== Os03g0289200, Protein YIP, Oryza sativa [A0A8J8YHT2] ==

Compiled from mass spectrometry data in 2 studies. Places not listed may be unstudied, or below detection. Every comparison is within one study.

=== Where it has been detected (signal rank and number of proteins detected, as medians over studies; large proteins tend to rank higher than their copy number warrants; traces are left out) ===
- seed: rank 2900 of 6000 (1 study)
- leaf: rank 4400 of 7500 (1 study)

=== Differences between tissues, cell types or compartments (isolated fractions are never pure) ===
- Oryza sativa; seed vs leaf: 2.3x higher (n=3)